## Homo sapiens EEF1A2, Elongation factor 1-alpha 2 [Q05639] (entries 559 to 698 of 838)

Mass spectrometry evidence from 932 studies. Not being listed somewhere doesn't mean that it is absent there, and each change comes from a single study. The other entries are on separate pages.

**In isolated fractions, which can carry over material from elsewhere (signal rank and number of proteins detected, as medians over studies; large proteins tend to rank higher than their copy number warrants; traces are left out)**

* HEK293F cells, sucrose cushion pellet — #220 of 2000 (1 study)
* T47D cells, mitochondria — #240 of 2100 (1 study)
* U2OS cells, mitochondria — #240 of 2100 (1 study)
* middle frontal gyrus, membranes — #220 of 1700 (1 study)
* caudate nucleus, extracellular vesicles — #150 of 840 (1 study)
* frontal cortex, aggregate-depleted supernatant — #210 of 1500 (1 study)
* H1975 cells, culture medium — #140 of 640 (1 study)
* N/TERT keratinocytes, cell surface — #290 of 2800 (1 study)
* SK-MEL-147 cells, extracellular vesicles — #120 of 500 (1 study)
* prefrontal cortex, extracellular vesicles — #160 of 820 (1 study)
* neuroblastoma xenograft, plasma membrane — #370 of 4300 (1 study)
* fetal cortex cerebroids, soluble ECM fraction — #300 of 2800 (1 study)
* U2OS cells, chromatin — #350 of 3600 (2 studies, 110 to 580)
* HAP1 cells, mitochondria — #300 of 2700 (1 study)
* cerebral cortex, sarkosyl-insoluble fraction — #250 of 1800 (1 study)
* HBEC34-KT cells, culture medium — #230 of 1400 (1 study)
* angular gyrus, sarkosyl-insoluble fraction — #530 of 7500 (1 study)
* blood plasma, extracellular vesicles — #270 of 1900 (2 studies, 120 to 420)
* brain, extracellular vesicles — #320 of 2400 (2 studies, 270 to 360)
* MIA PaCa-2 cells, culture medium — #330 of 2600 (2 studies, 220 to 450)
* HCC4011 cells, culture medium — #190 of 850 (1 study)
* LNCaP cells, extracellular vesicles — #410 of 3800 (1 study)
* cerebral cortex, microvessels — #520 of 6100 (1 study)
* HCT116 cells, mitochondria — #350 of 2700 (1 study)
* PANC-1 cells, extracellular vesicles — #360 of 2500 (1 study)
* iPSC-derived motor neurons, synaptosomes — #420 of 3300 (1 study)
* K562 cells, lysosomes — #440 of 3700 (1 study)
* fetal cortex cerebroids, insoluble extracellular matrix fraction — #360 of 2500 (1 study)
* brain microvascular endothelial cells, culture medium — #300 of 1700 (1 study)
* brain, sarkosyl-insoluble fraction — #370 of 2500 (1 study)
* HCT116 cells, culture medium — #370 of 2400 (2 studies, 300 to 440)
* SK-BR-3 cells, membranes — #380 of 2500 (1 study)
* iPSC-derived cortical neurons, insoluble fraction — #460 of 3200 (1 study)
* HCT116 cells, extracellular vesicles — #290 of 1200 (2 studies, 24 to 550)
* cerebral cortex, synaptoneurosomes — #630 of 5400 (1 study)
* HCT116 cells, nucleus — #480 of 3100 (4 studies, 250 to 780)
* MCF-12F cells, mitochondria — #400 of 2100 (1 study)
* PNT2 cells, membranes — #490 of 3000 (1 study)
* MIA PaCa-2 cells, soluble fraction — #400 of 2000 (1 study)
* HEK293 cells, soluble fraction — #590 of 4300 (1 study)
* engineered vascular tissue, ECM-enriched extract (guanidine) — #810 of 7800 (1 study)
* pancreatic cancer cells, culture medium — #330 of 1300 (1 study)
* PC-3 cells, extracellular vesicles — #290 of 1000 (1 study)
* pancreatic cancer cell lines, culture medium — #510 of 2900 (2 studies, 180 to 840)
* PC-3 cells, membranes — #640 of 4600 (1 study)
* glioblastoma cells, culture medium — #460 of 2400 (1 study)
* Jurkat cells, extracellular vesicles — #390 of 1600 (1 study)
* engineered vascular tissue, soluble extract — #900 of 8100 (1 study)
* spinal cord, synaptoneurosomes — #750 of 5500 (1 study)
* fetal cortex cerebroids, cellular CHAPS-soluble fraction — #570 of 2700 (1 study)
* PANC-1 cells, culture medium — #600 of 2800 (1 study)
* pancreatic cancer stem cells, culture medium — #420 of 1400 (1 study)
* U2OS cells, mitochondrial membranes — #670 of 3600 (1 study)
* U2OS cells, mitochondria-enriched membranes — #700 of 3900 (1 study)
* lung cancer cell lines, culture medium — #800 of 4100 (1 study)
* HEK293F cells, cytosol — #700 of 2900 (1 study)
* HEK293 cells, nucleoplasm — #890 of 3700 (2 studies, 830 to 960)
* SW480 cells, culture medium — #1400 of 5100 (1 study)
* K562 cells, NP-40-soluble fraction — #1600 of 5400 (1 study)

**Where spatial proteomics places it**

* cytosol — SGBS adipocytes, SGBS preadipocytes
* nucleus (UniProt gives endoplasmic reticulum) — THP-1 cells

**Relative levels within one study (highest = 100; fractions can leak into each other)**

* MCF7 cells 100, HCC1954 cells 47, LCC2 cells 44, HCC1937 cells 38, down to BT-549 cells 17
* MCF7 cells 100, BT-20 cells 85, T47D cells 48, MDA-MB-157 cells 42, down to SUM149PT cells 20
* HCC2157 cells 100, MDA-MB-453 cells 86, HCC1937 cells 53, SUM185PE cells 37, down to HCC1599 cells 18
* cortical neurons 100, neural progenitor cells 9
* HT-29 cells 100, induced pluripotent stem cells 17, RKO cells 5
* embryoid bodies 100, embryonic stem cells 70, foreskin fibroblasts 38
* embryonic stem cells 100, embryoid bodies 96, foreskin fibroblasts 52
* MV4-11 cells 100, KG-1 cells 13, SKM-1 cells 13, MM6 cells 13, down to PL-21 cells 2
* SH-4 cells 100, SK-MEL-1 cells 48, A375 cells 28, G-361 cells 23, down to RPMI-7951 cells 7
* 697 cells 100, RCH-ACV cells 87, KOPN-8 cells 80, COG-LL-356h cells 59, down to COG-LL-355h cells 18
* COR-L24 cells 100, SU.86.86 cells 40, TT cells 27, KYSE-270 cells 25
* embryonic stem cells 100, 2102Ep cells 31
* NUGC cells 100, MKN cells 20
* CAL-33 cells 100, SK-N-AS cells 65, HEK293T cells 33, Jurkat cells 11
* adipocytes 100, white adipose tissue 43, stromal vascular fraction 33
* HCT116 cells 100, U2OS cells 89, RPE1 cells 52, HEK293T cells 46
* SNU-182 cells 100, PLC/PRF/5 cells 94, HuH-1 cells 84, HLE cells 82, down to SNU-387 cells 39
* pancreatic cancer cell lines culture medium 100, lung cancer cell lines culture medium 95, cancer-associated fibroblasts culture medium 55, colorectal cancer cell lines culture medium 49
* SW1990 cells 100, MIA PaCa-2 cells 83, PANC-1 cells 46, Panc 10.05 cells 14, down to AsPC-1 cells 7
* SNU-182 cells 100, PLC/PRF/5 cells 94, HuH-1 cells 84, HLE cells 82, down to PH5CM-LTb1 cells 38
* GIN28 cells 100, GIN31 cells 91, GIN8 cells 69, astrocytes 37
* PANC-1 cells 100, PANC-1 and stellate cell co-culture 93
* PANC-1 and stellate cell co-culture 100, PANC-1 cells 95
* OVSAHO cells 100, CaOV3 cells 91, ES-2 cells 74, SK-OV-3 cells 67, down to JHOC-5 cells 40
* MDA-MB-231 cells mitochondria 100, T47D cells mitochondria 39, MCF-12F cells mitochondria 16
* NOMO-1 cells 100, K562 cells 20, MOLM-16 cells 14
* fractions of HEK293T cells: whole 100, microsomes 90, REEP5-positive ER membrane vesicles 23
* fractions of HEK293T cells: whole 100, microsomes 89, SEC61b-positive ER membrane vesicles 35

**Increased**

* auranofin vs untreated control, in human A375 melanoma cells: 1.8-fold (n=3)
* CR-1-31-B (10 nM, 36 h) vs DMSO, in human A375 melanoma cells: 1.6-fold (n=4)
* CR-1-31-B (10 nM, 36 h) vs DMSO, in BRAF-inhibitor-resistant human A375R melanoma cells selected with PLX4032: 1.6-fold (n=4)
* EBV infection (2 days) vs uninfected, in primary B cells isolated from human peripheral blood and cultured: 1.8-fold (n=3)
* EBV infection (4 days) vs uninfected, in primary B cells isolated from human peripheral blood and cultured: 1.5-fold (n=3)
* EBV infection (7 days) vs uninfected, in primary B cells isolated from human peripheral blood and cultured: 1.3-fold (n=3)
* EBV infection (14 days) vs uninfected, in primary B cells isolated from human peripheral blood and cultured: 1.3-fold (n=3)
* EBV infection (28 days) vs uninfected, in primary B cells isolated from human peripheral blood and cultured: 1.4-fold (n=3)
* DZNep vs vehicle, SARS-CoV infected, in primary normal human bronchial epithelial cells (NHBE) grown in culture: 6-fold (n=6)
* DZNep vs vehicle, SARS-CoV-2 infected, in primary normal human bronchial epithelial cells (NHBE) grown in culture: 5.5-fold (n=6)
* SARS-CoV-2 infection (24 h) vs mock, in human Calu-3 cells: 2.5-fold (n=3)
* day 43 vs day 0 of differentiation, in human cerebral organoids derived from stem cells: 1.6-fold (n=4)
* day 70 vs day 0 of differentiation, in human cerebral organoids derived from stem cells: 3-fold (n=4)
* day 120 vs day 0 of differentiation, in human cerebral organoids derived from stem cells: 3.3-fold (n=4)
* neurons vs neural progenitor cells, in cortical neurons differentiated from human induced pluripotent stem cells vs neural progenitor cells differentiated from human induced pluripotent stem cells: 11-fold (n=6)
* cortical organoids (IDMA medium) vs undifferentiated iPSCs, in 10-week cortical organoids differentiated from human induced pluripotent stem cells vs human induced pluripotent stem cells (UCLiOO017-A-1 line): 69-fold (n=3)
* cortical organoids (BrainPhys medium) vs undifferentiated iPSCs, in 10-week cortical organoids differentiated from human induced pluripotent stem cells vs human induced pluripotent stem cells (UCLiOO017-A-1 line): 70-fold (n=3)
* leader vs follower subpopulation, in conditioned medium of human H1299 leader subpopulation cells vs conditioned medium of human H1299 follower subpopulation cells: 3.2-fold (n=4)
* embryoid body differentiation vs undifferentiated stem cells, in embryoid bodies differentiated from human H9 embryonic stem cells vs human H9 embryonic stem cells: 1.4-fold (n=3)
* UVA irradiation (7 days) vs unirradiated, in primary normal human epidermal keratinocytes (NHEK) expanded in culture: quantified only in UVA 7 d (n=3)
* YRDC knockdown vs control knockdown, both in high threonine medium, in human GSC456 glioblastoma stem cells: 2-fold (n=4)
* SMARCA4 knockdown vs control, in human HDMB03 Group 3 medulloblastoma cells: 2.5-fold (n=4)
* MRPS27 knockout vs wild type, in human HEK293 cells: 3.3-fold (n=4)
* ATP5F1B knockout vs wild type, in human HEK293 cells: 2.9-fold (n=3)
* SDHA knockout vs control, in human HEK293 cells: 2.6-fold (n=3)
* hypoxia (1% O2, 1 week) vs normoxia (21% O2), in human HEK293 wild-type cells: 1.7-fold (n=3)
* DMAC1 knockout vs wild type, in human HEK293T cells: 2.1-fold (n=3)
* NDUFB10 knockout vs wild type, in human HEK293T cells: 1.7-fold (n=3)
* TIMMDC1 knockout vs wild type, in human HEK293T cells: 1.6-fold (n=3)
* MG132 vs DMSO in cysteine-free medium, in human HEK293T cells: 1.8-fold (n=4)
* LYSET knockout vs wild type, in lysosomes purified from human HEK293T cells: 3-fold (n=3)
* 14 days on 3D PDMS scaffolds vs day 0, in CD34-positive hematopoietic stem cells from mobilized peripheral blood of healthy donors, expanded in vitro: 2.5-fold (n=4)
* testosterone, follistatin and myokine cocktail combined vs untreated, in human embryonic stem cell-derived skeletal muscle myotubes (GENEA016 line) differentiated in culture: 2.2-fold (n=3)
* follistatin vs untreated, in human embryonic stem cell-derived skeletal muscle myotubes (GENEA016 line) differentiated in culture: 2.8-fold (n=3)
* HCMV infection (72 h) vs mock, in wild-type cells, in human HFF-1 foreskin fibroblasts: 4-fold (n=4)
* HCMV infection (48 h) vs mock, in ZAP knockout cells, in human HFF-1 foreskin fibroblasts: 1.9-fold (n=4)
* PHLDA1 silencing vs control shRNA, in human IMR-32 neuroblastoma cells stably transduced with shRNA lentivirus: 3.6-fold (n=5)
* replicative senescent vs proliferative, in NP-40-insoluble fraction of human IMR90 lung fibroblasts: 1.8-fold (n=4)
* replicative senescent vs proliferative, both ATP-supplemented, in NP-40-insoluble fraction of human IMR90 lung fibroblasts: quantified only in Senescent ATP (n=4)
* replicative senescent vs proliferative, in NP-40-soluble fraction of human IMR90 lung fibroblasts: 2.7-fold (n=4)
* replicative senescent vs proliferative, both ATP-supplemented, in NP-40-soluble fraction of human IMR90 lung fibroblasts: 2.6-fold (n=4)
* replicative senescent vs proliferative, in total lysate of human IMR90 lung fibroblasts: 2.6-fold (n=4)
* Inflachromene (5 days) vs untreated, in proliferative early-passage human IMR90 lung fibroblasts: 1.6-fold (n=3)
* Ngn2-induced neurons (18 days) vs hiPSCs, in human hiPSC-derived Ngn2-induced neurons vs human hiPSCs: 57-fold (n=2)
* day 10 vs day 0 of neuronal differentiation, in H9 human embryonic stem cells differentiating into induced neurons by NGN2 induction: 1.3-fold (n=2)
* day 15 vs day 9 of differentiation, in human iPSC-derived NGN2-induced glial-free excitatory neurons (igNeurons) differentiated from iPSCs: 2.1-fold (n=3)
* day 40 neurons vs undifferentiated iPSCs, in human iPSC-derived NGN2-induced glial-free excitatory neurons (igNeurons) differentiated from iPSCs: 1.9-fold (n=3)
* day 7 of neuronal induction vs undifferentiated iPSCs, in human iPSC-derived cells carrying doxycycline-inducible NGN2, cultured feeder-free: 6-fold (n=3)
* day 14 of neuronal induction vs undifferentiated iPSCs, in human iPSC-derived cells carrying doxycycline-inducible NGN2, cultured feeder-free: 15-fold (n=3)
* day 60 vs day 5 of maturation, wild type, in human iPSC-derived cardiomyocytes: 53-fold (n=3)
* day 60 vs day 5 of maturation, cTnC D65A mutant, in human iPSC-derived cardiomyocytes: 65-fold (n=3)